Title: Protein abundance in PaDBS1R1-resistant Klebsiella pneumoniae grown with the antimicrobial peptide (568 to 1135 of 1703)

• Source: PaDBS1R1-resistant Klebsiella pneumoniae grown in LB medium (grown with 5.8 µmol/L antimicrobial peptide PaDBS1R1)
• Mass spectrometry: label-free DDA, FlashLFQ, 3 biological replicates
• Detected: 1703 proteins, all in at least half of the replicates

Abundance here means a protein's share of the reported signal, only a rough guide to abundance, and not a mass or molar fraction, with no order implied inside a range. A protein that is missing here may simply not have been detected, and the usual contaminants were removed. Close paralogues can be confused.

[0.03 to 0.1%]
Cobyric acid synthase (cobQ); Cell division protein DamX (damX); Peptidyl-prolyl cis-trans isomerase (fkpB); Delta-aminolevulinic acid dehydratase (hemB); Universal stress protein (KPN_01588); Maltose/maltodextrin import ATP-binding protein MalK (malK); Periplasmic murein tripeptide (L-Ala-gamma-D-Glut-m-DAP) permease (mppA); Nicotinate-nucleotide pyrophosphorylase (nadC); NH(3)-dependent NAD(+) synthetase (nadE); Phage shock protein, inner membrane protein (pspA); Putative ATP-binding protein in pho regulon (ybeZ); Putative glutathione-like synthetase (ygiC); Conserved protein, protein kinase-like protein (yniA).

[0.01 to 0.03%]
Transmembrane protein affecting septum formation and cell membrane permeability (acrE); Alanine racemase (alr); N-acetylmuramoyl-L-alanine amidase (amiC); AMP nucleosidase (amn); Adenine phosphoribosyltransferase (apt); Acetylglutamate kinase (argB); Argininosuccinate lyase (argH); HTH-type transcriptional regulator ArgP (argP); Arginine repressor (argR); Undecaprenyl phosphate-alpha-4-amino-4-deoxy-L-arabinose arabinosyl transferase (arnT); 3-phosphoshikimate 1-carboxyvinyltransferase (aroA); Chorismate synthase (aroC); 3-dehydroquinate dehydratase (aroD); Arginine 3rd transport system periplasmic binding protein (artI); Asparagine synthetase B (asnB); ATP synthase subunit c (atpE); Valine--pyruvate transaminase (avtA); Sensor protein (For BaeR) (baeS).
Oxygen-dependent choline dehydrogenase (betA); Bacterioferritin (bfr); 6-phospho-beta-glucosidase A (bglA); Beta-D-glucoside glucohydrolase, periplasmic (bglX); Bifunctional ligase/repressor BirA (birA); Thioredoxin/glutathione peroxidase BtuE (btuE); CbiC domain-containing protein (cbiC); TP_methylase domain-containing protein (cbiF); Sirohydrochlorin cobaltochelatase (cbiK); PEP-dependent phosphotransferase enzyme IV (celA); Phospho-beta-glucosidase, NAD(P)-binding (Cellobiose-6-phosphate hydrolase) (celF); Cytidylate kinase (cmk); Carboxy-S-adenosyl-L-methionine synthase (cmoA); Pantothenate kinase (coaA); Nicotinate-nucleotide--dimethylbenzimidazole phosphoribosyltransferase (cobT); Magnesium transport protein CorA (corA); 2',3'-cyclic nucleotide 2'-phosphodiesterase/3'-nucleotidase bifunctional periplasmic protein (cpdB); Periplasmic repressor of cpx regulon by interaction with CpxA (cpxP).
Sigma factor-binding protein Crl (crl); Cold shock protein 7.4, transcriptional activator of hns (cspA); DNA replication inhibitor, nucleic acid-binding domain (cspD); Iron-sulfur cluster assembly protein CyaY (cyaY); Cytochrome d terminal oxidase polypeptide subunit II (cydB); Transcriptional regulator for cysteine regulon (cysB); Siroheme synthase 2 (cysG2); Sulfite reductase [NADPH] hemoprotein beta-component (cysI); Sulfite reductase [NADPH] flavoprotein alpha-component (cysJ); Sulfate adenylyltransferase subunit 1 (cysN); Regulator for deo operon, udp, cdd, tsx, nupC, and nupG (cytR); 4-hydroxy-tetrahydrodipicolinate reductase (dapB); Succinyl-diaminopimelate desuccinylase (dapE); dCTP deaminase (dcd); C4-dicarboxylate transport protein (dctA); D-alanine--D-alanine ligase (ddl); Cell division protein DedD (dedD); Peptide deformylase (def).
Thymidine phosphorylase (deoA); GTPase Der (der); Glycerol dehydratase (dhaB1); Putative dihydroxyacetone kinase, C-terminal domain (dhaL); Putative PTS hybrid protein (dhaM); DnaA initiator-associating protein DiaA (diaA); Quinone-dependent D-lactate dehydrogenase (dld); Anaerobic dimethyl sulfoxide (DMSO) reductase, subunit A (dmsA); Replicative DNA helicase (dnaB); Chromosome replication initiation and chain elongation (dnaC); Beta sliding clamp (dnaN); Thiol:disulfide interchange protein (dsbC); D-serine dehydratase (dsdA); 1-deoxy-D-xylulose-5-phosphate synthase (dxs); Multidrug resistance secretion protein (emrA); Probable GTP-binding protein EngB (engB); GTPase Era (era); Uncharacterized protein (erfK).
Iron-sulfur cluster insertion protein ErpA (erpA); Ethanolamine utilization enzyme (eutG); Putative carboxysome structural protein, ethanolamine utilization (eutL); MotA_ExbB domain-containing protein (exbB); 3-hydroxydecanoyl-[acyl-carrier-protein] dehydratase (fabA); Fatty acid oxidation complex subunit alpha (fadB); Fatty acid metabolism regulator protein (fadR); Fructose-bisphosphate aldolase (fbaB); Protein FdhE homolog (fdhE); [2FE-2S] ferredoxin, electron carrer protein (fdx); Outer membrane protein export and assembly of type 1 fimbriae (fimD); Flavodoxin (fldA); Transcriptional regulation of aerobic, anaerobic respiration, osmotic balance (fnr); Dihydrofolate synthase/folylpolyglutamate synthase (folC); GTP cyclohydrolase 1 (folE); Dihydropteroate synthase (folP); D-erythro-7,8-dihydroneopterin tri P epimerase (folX); Esterase FrsA (frsA).
PTS family enzyme IIA/FPr (fruB); Phosphofructokinase (fruK); Transcriptional regulator of the control of carbon and energy metabolism (GalR/LacI family) (fruR); Fructose-6-phosphate aldolase (fsa); Cell division protein FtsA (ftsA); Cell division ATP-binding protein FtsE (ftsE); Cell division protein FtsX (ftsX); L-fuculose phosphate aldolase (fucA); L-fucose isomerase (fucI); L-1,2-propanediol oxidoreductase (fucO); Succinate-semialdehyde dehydrogenase I, NADP-dependent (gabD); Galactarate dehydratase (L-threo-forming) (garD); Glucose dehydrogenase (gcd); Glycine cleavage system H protein (gcvH); Glyoxylate/hydroxypyruvate reductase A (ghrA); Glyoxylate/hydroxypyruvate reductase B (ghrB); Glycogen synthase (glgA); Glucose-1-phosphate adenylyltransferase (glgC).
Alpha-1,4 glucan phosphorylase (glgP); Bifunctional protein GlmU (glmU); Nitrogen assimilation by glutamine synthetase (ATase) regulatory protein (P-II) (glnB); Bifunctional glutamine synthetase adenylyltransferase/adenylyl-removing enzyme (glnE); Glutamine ABC transporter permease component (glnP); Glutamine ABC transporter ATP-binding component (glnQ); Lactoylglutathione lyase (gloA); Glycerol-3-phosphate dehydrogenase (glpD); Repressor of the glp operon (glpR); Glutamate synthase, large subunit (gltB); Sodium/glutamate symporter (gltS); Guanylate kinase (gmk); Regulator of gluconate (Gnt) operon (gntR); Phosphoglycolate phosphatase (gph); Probable phosphoglycerate mutase GpmB (gpmB); Glycerol-3-phosphate dehydrogenase [NAD(P)+] (gpsA); Xanthine-guanine phosphoribosyltransferase (gpt); Glutaredoxin 1 redox coenzyme (grxA).
Glutamate--cysteine ligase (gshA); (D)-glucarate dehydratase 1 (gudD); Arabinose 5-phosphate isomerase (gutQ); DNA helicase (helD); Porphobilinogen deaminase (hemC); Uroporphyrinogen decarboxylase (hemE); TPR_REGION domain-containing protein (hemY); High frequency lysogenization protein HflD homolog (hflD); GTPase HflX (hflX); 1-(5-phosphoribosyl)-5-[(5-phosphoribosylamino)methylideneamino] imidazole-4-carboxamide isomerase (hisA); Histidine biosynthesis bifunctional protein HisB (hisB); Imidazole glycerol phosphate synthase subunit HisF (hisF); ATP phosphoribosyltransferase (hisG); Histidine transport protein (ABC superfamily, peri_bind) (hisJ); Bifunctional protein HldE (hldE); 4-hydroxyphenylacetate catabolism (hpaE); Helicase, ATP-dependent (hrpB); Chaperone protein HscA (hscA).
ATP-dependent protease subunit HslV (hslV); Protease HtpX (htpX); Hydrogenase 3, large subunit (Part of FHL complex) (hycE); Integration host factor subunit beta (ihfB); Dihydroxy-acid dehydratase (ilvD); LPS-assembly protein LptD (imp); Iron-binding protein IscA (iscA); Iron-sulfur cluster assembly scaffold protein IscU (iscU); Octaprenyl-diphosphate synthase (ispB); 2-C-methyl-D-erythritol 4-phosphate cytidylyltransferase (ispD); 4-hydroxy-3-methylbut-2-en-1-yl diphosphate synthase (flavodoxin) (ispG); 4-hydroxy-3-methylbut-2-enyl diphosphate reductase (ispH); Putative transcriptional repressor (IclR family) (kdgR); 3-deoxy-manno-octulosonate cytidylyltransferase (kdsB); UPF0246 protein KPN78578_00060 (KPN78578_00060); Putative phosphoenolpyruvate synthase regulatory protein (KPN78578_21280); YcgL domain-containing protein KPN78578_22820 (KPN78578_22820); Elongation factor P-like protein (KPN78578_25600).
Nucleoid-associated protein KPN78578_25800 (KPN78578_25800); UPF0301 protein KPN78578_33170 (KPN78578_33170); UPF0441 protein KPN78578_33850 (KPN78578_33850); Phosphoribosyl-dephospho-CoA transferase (KPN_00056); Lipoprotein (KPN_00129); Na+-transporting NADH:ubiquinone oxidoreductase, subunit NqrC (KPN_00241); VOC domain-containing protein (KPN_00274); Putative phosphotransferase system, lactose/cellobiose-specific IIB subunit (KPN_00352); Arc family DNA-binding protein (KPN_00419); Putative acetyltransferase, GNAT family (KPN_00495); Putative periplasmic binding protein (KPN_00509); Putative aldo/keto reductase (KPN_00525); Putative phosphosugar isomerases (KPN_00547); Mg2+ transport ATPase, P-type 1 (KPN_00559); Putative ABC transport system periplasmic binding protein (KPN_00582); Putative glycosyl transferase, group I (KPN_00998); Putative bacterial regulatory protein, TetR (KPN_01061); Putative metal-dependent phosphohydrolase, HD subdomain (KPN_01320).
Hcp family type VI secretion system effector (KPN_01327); Selenium delivery protein YdfZ (KPN_01509); Metal-dependent carboxypeptidase (KPN_01570); Putative NADH:flavin oxidoreductase/NADH oxidase (KPN_01757); Putative aspartate-semialdehyde dehydrogenase (KPN_01773); Lipoprotein YgdI/YgdR-like SH3-like domain-containing protein (KPN_01907); Putative NAD-dependent aldehyde dehydrogenases (KPN_01919); Zinc-containing alcohol dehydrogenase superfamily (KPN_01945); Lipoprotein (KPN_02168); Putative nucleoprotein/polynucleotide-associated enzyme (KPN_02277); Putative S-adenosylhomocysteine hydrolase (KPN_02462); Putative ribitol dehydrogenase (KPN_02546); PBPb domain-containing protein (KPN_02982); Asp_Arg_Hydrox domain-containing protein (KPN_02997); Putative transcriptional regulator LYSR-type (KPN_03083); Type VI secretion system tip protein VgrG (KPN_03170); Putative transcriptional regulator (KPN_03251); DUF1349 domain-containing protein (KPN_03307).
Putative aminotransferase (KPN_03415); Putative cellulose synthase (KPN_03891); Putative ATPase involved in chromosome partitioning (KPN_03894); Putative glycoside hydrolase, family 4 (KPN_04016); Putative arginine-binding periplasmic protein (KPN_04560); Putative cytoplasmic protein (KPN_04634); AP_endonuc_2 domain-containing protein (KPN_04669); Putative epimerase/isomerase (KPN_04676); Puative beta-1,4-xylosidase XynB (KPN_04721); JmjC domain-containing protein (KPN_04743); Paral putative membrane protein (KPN_04751); Putative PTS permease (KPN_04803); Putative glucosamine-fructose-6-phosphate aminotransferase (KPN_04806); Signal peptidase I (lepB); 3-isopropylmalate dehydratase large subunit (leuC); LexA repressor (lexA); Phosphatidylglycerol--prolipoprotein diacylglyceryl transferase (lgt); DNA ligase (ligA).
Lipoyl synthase (lipA); Outer-membrane lipoprotein carrier protein (lolA); Outer-membrane lipoprotein LolB (lolB); Penicillin-binding protein activator LpoA (lpoA); Penicillin-binding protein activator LpoB (lpoB); Acyl-[acyl-carrier-protein]--UDP-N-acetylglucosamine O-acyltransferase (lpxA); UDP-3-O-(3-hydroxymyristoyl)glucosamine N-acyltransferase (lpxD); Lipid A biosynthesis lauroyltransferase (lpxL); NADH dehydrogenase transcriptional regulator, LysR family modulates SprE(RssB) activity (lrhA); 3-hydroxy-5-phosphonooxypentane-2,4-dione thiolase (lsrF); Accessory protein to ABC-type macrolide transport protein MacB (macA); dTTP/UTP pyrophosphatase (maf); Periplasmic protein of mal regulon (malM); HTH-type transcriptional regulator MalT (malT); PTS enzyme IID, mannose-specific (manZ); Phosphoglycerol transferase I (mdoB); Glucans biosynthesis glucosyltransferase H (mdoH); Cystathionine gamma-synthase (metB).
Cystathionine beta-lyase (metC); Methionine synthase (metH); Bifunctional aspartokinase/homoserine dehydrogenase (metL); Methionine import ATP-binding protein MetN (metN); Lipoprotein (metQ); Mg2+ transport ATPase, P-type 1 (mgtA); tRNA-2-methylthio-N(6)-dimethylallyladenosine synthase (miaB); Probable septum site-determining protein MinC (minC); Flavodoxin (mioC); Membrane-bound lytic murein transglycosylase A (mltA); tRNA-specific 2-thiouridylase MnmA (mnmA); tRNA modification GTPase MnmE (mnmE); tRNA uridine 5-carboxymethylaminomethyl modification enzyme MnmG (mnmG); Molybdate transport protein (ABC superfamily, peri_bind) (modA); Molybdopterin molybdenumtransferase (moeA); Molybdenum cofactor biosynthesis protein (mogA); UDP-N-acetylmuramate--L-alanyl-gamma-D-glutamyl-meso-2,6-diaminoheptandioate ligase (mpl); Probable malate:quinone oxidoreductase (mqo).
Bifunctional penicillin-binding protein 1a: transglycosylase/transpeptidase (mrcA); Cell shape-determining protein MreC (mreC); Iron-sulfur cluster carrier protein (mrp); Lipid A export ATP-binding/permease protein MsbA (msbA); Large-conductance mechanosensitive channel (mscL); Peptide methionine sulfoxide reductase MsrA (msrA); Protein-methionine-sulfoxide reductase catalytic subunit MsrP (msrP); Mannitol-1-phosphate 5-dehydrogenase (mtlD); Chromosome partition protein MukE (mukE); UDP-N-acetylmuramate--L-alanine ligase (murC); UDP-N-acetylmuramoylalanine--D-glutamate ligase (murD); UDP-N-acetylmuramoyl-tripeptide--D-alanyl-D-alanine ligase (murF); DNA mismatch repair protein MutS (mutS); Putative NAD(P)-binding virulence factor (mviM); N-acetylglucosamine-6-phosphate deacetylase (nagA); Beta-hexosaminidase (nagZ); Respiratory NADH dehydrogenase (ndh); N-ethylmaleimide reductase (nemA).
Dihydropteridine reductase/oxygen-insensitive NAD(P)H nitroreductase (nfnB); Transcriptional activator of cation transport (LysR family) (nhaR); Lipoprotein NlpI (nlpI); Na(+)-translocating NADH-quinone reductase subunit F (nqrF); Anaerobic ribonucleoside-triphosphate reductase (nrdD); NADH-quinone oxidoreductase subunit A (nuoA); NADH-quinone oxidoreductase subunit I (nuoI); NADH-quinone oxidoreductase subunit K (nuoK); NADH dehydrogenase subunit L (nuoL); Nucleoside permease (nupC); GTPase Obg (obg); Outer membrane protein X (ompX); Oligopeptide permease ABC transporter membrane component (oppB); Heme-binding protein (orfY); Oligoribonuclease (orn); Activator, hydrogen peroxide-inducible genes (oxyR); DNA topoisomerase 4 subunit A (parC); Poly(A) polymerase I (pcnB).
Propanediol utilization: dehydratase, large subunit (pduC); Propanediol utilization: CoA-dependent propionaldehyde dehydrogenase (pduP); Pyridoxine/pyridoxamine 5'-phosphate oxidase (pdxH); Pyridoxine 5'-phosphate synthase (pdxJ); Pyridoxal kinase PdxY (pdxY); Proline aminopeptidase P II (pepP); Peptidase T (pepT); Phosphoglycerate transport: activator (pgtA); Phosphate-specific transport system accessory protein PhoU (phoU); NAD(P) transhydrogenase subunit alpha (pntA); Pyruvate dehydrogenase (poxB); Phosphoenolpyruvate carboxylase (ppc); Peptidylprolyl isomerase (ppiC); Polyphosphate kinase (ppk); Pyrimidine/purine nucleoside phosphorylase (ppnP); Exopolyphosphatase (ppx); Paraquat-inducible protein B (pqiB); Carboxy-terminal protease for penicillin-binding protein 3 (prc).
Peptide chain release factor 1 (prfA); Peptide chain release factor 2 (prfB); Peptide chain release factor 3 (prfC); Protein translocase subunit SecY (prlA); Gamma-glutamyl phosphate reductase (proA); Glutamate 5-kinase (proB); ATP-binding component of transport system for glycine, betaine and proline (proV); Phosphatidylserine synthase (pssA); Phosphate-binding protein PstS (pstS); Peptidyl-tRNA hydrolase (pth); PTS family enzyme IIA, sugar-specific, regulates N metabolism (ptsN); PTS family enzyme I, transcriptional regulator (With NPR and NTR proteins) (ptsP); Propanediol utilization: polyhedral bodies (pudB); Phosphoribosylamine--glycine ligase (purD); N5-carboxyaminoimidazole ribonucleotide mutase (purE); Amidophosphoribosyltransferase (purF); N5-carboxyaminoimidazole ribonucleotide synthase (purK); Phosphoribosylformylglycinamidine cyclo-ligase (purM).
Formyltetrahydrofolate deformylase (purU); Sodium/proline symporter (putP); Aspartate carbamoyltransferase catalytic subunit (pyrB); Dihydroorotase (pyrC); Orotidine 5'-phosphate decarboxylase (pyrF); Aspartate carbamoyltransferase regulatory chain (pyrI); S-adenosylmethionine:tRNA ribosyltransferase-isomerase (queA); 7-cyano-7-deazaguanine synthase (queC); NADPH-dependent 7-cyano-7-deazaguanine reductase (queF); RNA polymerase-associated protein RapA (rapA); RNase adapter protein RapZ (rapZ); Ribosome-binding factor A (rbfA); Outer membrane lipoprotein RcsF (rcsF); Recombination-associated protein RdgC (rdgC); (P)ppGpp synthetase I (GTP pyrophosphokinase) (relA); ATP-dependent RNA helicase RhlB (rhlB); ATP-dependent RNA helicase RhlE (rhlE); GTP cyclohydrolase-2 (ribA).
3,4-dihydroxy-2-butanone 4-phosphate synthase (ribB); Riboflavin synthase subunit alpha (ribC); Non-specific ribonucleoside hydrolase RihC (rihC); Ribosome maturation factor RimM (rimM); Ribosomal protein uS12 methylthiotransferase RimO (rimO); Ribosome maturation factor RimP (rimP); Ribosomal RNA large subunit methyltransferase E (rlmE); Ribosomal RNA large subunit methyltransferase I (rlmI); Dual-specificity RNA methyltransferase RlmN (rlmN); Endolytic peptidoglycan transglycosylase RlpA (rlpA); LPS-assembly lipoprotein LptE (rlpB); Pseudouridine synthase (rluD); Ribonuclease 3 (rnc); Ion-translocating oxidoreductase complex subunit C (rnfC); Right origin-binding protein (rob); Cytoskeleton protein RodZ (rodZ); Large ribosomal subunit protein bL32 (rpmF); RNA polymerase sigma-54 factor (rpoN).
Regulator of ribonuclease activity A (rraA); Anti-sigma-E factor RseA (rseA); Small ribosomal subunit biogenesis GTPase RsgA (rsgA); Ribosomal RNA small subunit methyltransferase A (rsmA); Ribosomal RNA small subunit methyltransferase C (rsmC); Ribosomal RNA small subunit methyltransferase G (rsmG); Ribosomal RNA small subunit methyltransferase H (rsmH); Pseudouridine synthase (rsuA); L-serine dehydratase (sdaA); Succinate dehydrogenase hydrophobic membrane anchor subunit (sdhD); Protein-export membrane protein SecF (secF); Protein-export membrane protein SecG (secG); D-3-phosphoglycerate dehydrogenase (serA); 3-phosphoserine phosphatase (serB); Iron transporter: fur regulated (sitA); Lytic murein transglycosylase, soluble (slt); Transcriptional regulator SlyA (slyA); SsrA-binding protein (smpB).
Biosynthetic arginine decarboxylase (speA); Agmatinase (speB); Polyamine aminopropyltransferase (speE); Spermidine N1-acetyltransferase (speG); (P)ppGpp synthetase II (spoT); Protease 4 (sppA); Putative lipoprotein (spr); ATP-dependent RNA helicase SrmB (srmB); Stringent starvation protein B (sspB); 5'/3'-nucleotidase SurE (surE); Transcriptional activator for amino acids degradation (LysR family) (tdcA); Threonine/serine transporter TdcC (tdcC); Propionate kinase (tdcD); Queuine tRNA-ribosyltransferase (tgt); tRNA sulfurtransferase (thiI); Thiamine-monophosphate kinase (thiL); Bifunctional aspartokinase/homoserine dehydrogenase (thrA); Tol-Pal system protein TolQ (tolQ).
DNA topoisomerase 1 (topA); tRNA (cytidine/uridine-2'-O-)-methyltransferase TrmJ (trmJ); Tryptophan synthase alpha chain (trpA); Tryptophan synthase beta chain (trpB); tRNA pseudouridine synthase B (truB); tRNA pseudouridine synthase D (truD); Putative thioredoxin-like protein (trxC); Transcriptional regulation of aroF, aroG, tyrA and aromatic amino acid transport (tyrR); 3-octaprenyl-4-hydroxybenzoate carboxy-lyase (ubiD); Ubiquinone/menaquinone biosynthesis C-methyltransferase UbiE (ubiE); Ubiquinone biosynthesis O-methyltransferase (ubiG); Ditrans,polycis-undecaprenyl-diphosphate synthase ((2E,6E)-farnesyl-diphosphate specific) (uppS); Semialdhyde_dh domain-containing protein (usg); UDP-sugar hydrolase (5'-nucleotidase) (ushA); Putative ATP-binding component of a transport system (uup); UvrABC system protein A (uvrA); UvrABC system protein B (uvrB); Uronate isomerase (uxaC).
Lipoprotein (vacJ); Heptosyltransferase II (waaF); dTDP-4-amino-4,6-dideoxygalactose transaminase (wecE); Tyrosine autokinase (wzc); ECA polysaccharide chain length modulation protein (wzz); Exodeoxyribonuclease 7 small subunit (xseB); Exonuclease III (xthA); D-xylose transport protein (ABC superfamily, peri_bind) (xylF); Putative ATP-binding component of a transport system (yadG); UPF0253 protein KPN_00203 (yaeP); Cys-tRNA(Pro)/Cys-tRNA(Cys) deacylase (ybaK); Glycoprotein/polysaccharide metabolism (ybaY); Putative ATP-binding component of a transport system (ybbL); S4 RNA-binding domain-containing protein (ybcJ); Ribosomal silencing factor RsfS (ybeB); Putative alpha helical protein (ybeL); Putative integral membrane protein (ybeX); Putative enzyme (ybfF).
Cell division coordinator CpoB (ybgF); Uncharacterized protein (ybgI); Putative gluconeogenesis factor (ybhK); Putative ATP-binding component of a transport system (ybiT); Endopeptidase La (ycbZ); Uncharacterized protein (yccJ); Iron uptake system component EfeO (ycdO); Putative oxidoreductase component (ycdY); UPF0176 protein KPN_01069 (yceA); Uncharacterized protein (yceD); Endolytic murein transglycosylase (yceG); HIT domain-containing protein (ycfF); Lipoprotein-releasing system ATP-binding protein LolD (ycfV); Putative isomerase (ycgM); Putative phosphatase (ychN); DUF892 domain-containing protein (yciE); Short chain dehydrogenase (yciK); YrdC-like domain-containing protein (yciO).
DUF218 domain-containing protein (ydcF); Glucans biosynthesis protein D (ydcG); Putative transcriptional regulator (LysR familiy) (ydcI); Gamma-aminobutyraldehyde dehydrogenase (ydcW); Dipeptide and tripeptide permease A (ydgR); Putative oxidase (ydiJ); Nitroreductase domain-containing protein (ydjA); Bifunctional putative transport protein/putative kinase (ydjN); Uncharacterized protein (yebE); Uncharacterized protein (yecA); Putative enzyme (yecD); Probable lipid kinase YegS-like (yegS); S-formylglutathione hydrolase (yeiG); Lipid A 1-diphosphate synthase (yeiU); CinA-like protein (yfaY); 50S ribosomal protein L3 glutamine methyltransferase (yfcB); Putative enzyme (Nudix hydrolase) (yfcD); Aminotran_1_2 domain-containing protein (yfdZ).
Uncharacterized protein (yfeY); Conserved thioredoxin-like protein (yffB); Putative carboxysome structural protein, ethanolamine utilization (yffI); Beta-barrel assembly-enhancing protease (yfgC); Putative tRNA/rRNA methyltransferase (yfiF); Putative acyl-CoA synthetase, NAD(P)-binding, ATP-binding (yfiQ); Putative transcriptional regulator (ygaE); 7-carboxy-7-deazaguanine synthase (ygcF); SufE domain-containing protein (ygdK); Putative oxidoreductase (ygfF); Peptidase_M48 domain-containing protein (yggG); Ribosomal RNA small subunit methyltransferase E (yggJ); Uncharacterized protein (yggN); dITP/XTP pyrophosphatase (yggV); SH3b domain-containing protein (ygiM); ABM domain-containing protein (ygiN); Putative NAD(P)-binding dehydrogenase (ygjR); Glyoxalase (yhbL).
Lipopolysaccharide export system protein LptA (yhbN); N-acetyltransferase domain-containing protein (yhbS); Putative collagenase (yhbU); CRM domain-containing protein (yhbY); Cell division protein ZapE (yhcM); RNase E specificity factor CsrD (yhdA); Putative ATP-binding component of a transport system (yheS); Uncharacterized protein (yhfA); Putative NAD(P)-binding dehydrogenase (yhhX); Putative peptidase (yhjJ); Cyclic di-GMP-binding protein (yhjN); Uncharacterized protein (yibL); Conserved protein, phophatase-like domain (yidA); Putative enzyme with a phophatase-like domain (yieH); Putative enzyme with a phophatase-like domain (yigB); Der GTPase-activating protein YihI (yihI); Phosphatase (yihX); Pseudouridine synthase (yjbC).
Putative regulator (TetR/AcrR family) (yjdC); Putative enzyme (yjeE); 23S rRNA (guanosine-2'-O-)-methyltransferase RlmB (yjfH); Regulator of ribonuclease activity B (yjgD); YhcH/YjgK/YiaL family protein (yjgK); Putative acyltransferase (yjgM); Putative enzyme contains P-loop containing nucleotide triphosphate hydrolase domain (yjgR); Putative synthesis protein (yjiA); Putative 2-hydroxyglutaryl-CoA dehydratase (yjiM); Putative outer membrane protein (yjjA); Putative dipeptide transport protein (ABC superfamily, peri_bind) (yliB); ABC_trans_aux domain-containing protein (ymbA); Putative receptor (yncE); Putative aldehyde dehydrogenase (yneI); Putative enzyme, with a phophatase-like domain (yniC); Uncharacterized protein (yoaB); Uncharacterized protein (yoaF); FAD:protein FMN transferase (yojL).
Ubiquinone biosynthesis accessory factor UbiK (yqiC); Putative ATP-binding component of a transport system (yrbF); Arabinose 5-phosphate isomerase (yrbH); Putative dienelactone hydrolase (ysgA); Putative hemolysin-related membrane protein (ytfL); Translocation and assembly module TamB C-terminal domain-containing protein (ytfN); GGACT domain-containing protein (ytfP); Cell division protein ZapA (zapA); Cell division protein ZapD (zapD); Cell division protein ZipA (zipA).

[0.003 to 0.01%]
3'(2'),5'-bisphosphate nucleotidase CysQ (cysQ); Dual-action ribosomal maturation protein DarP (darP); Periplasmic serine endoprotease (degS); Chromosomal replication initiator protein DnaA (dnaA); D-erythrose-4-phosphate dehydrogenase (epd); Cell division protein FtsN (ftsN); Hypoxanthine phosphoribosyltransferase (hpt); N(4)-acetylcytidine amidohydrolase (KPN78578_32640); Putative aldehyde dehydrogenase (KPN_01012); Periplasmic protein (KPN_03534); UDP-N-acetylglucosamine--N-acetylmuramyl-(pentapeptide) pyrophosphoryl-undecaprenol N-acetylglucosamine transferase (murG).
Outer membrane pore protein 1b (Ibc) (ompC); Oligopeptide transport permease protein (oppC); 3-methyl-2-oxobutanoate hydroxymethyltransferase (panB); HTH-type transcriptional repressor PurR (purR); Riboflavin biosynthesis protein RibD (ribD); Putative peptidase (sohB); Conserved protein, phophatase-like domain (ybiV); Putative protease (yegQ); Uncharacterized protein (yfhJ); Putative LysM domain (ygaU); Pyridoxal phosphate homeostasis protein (yggS).
Putative 2-component regulator (yieN).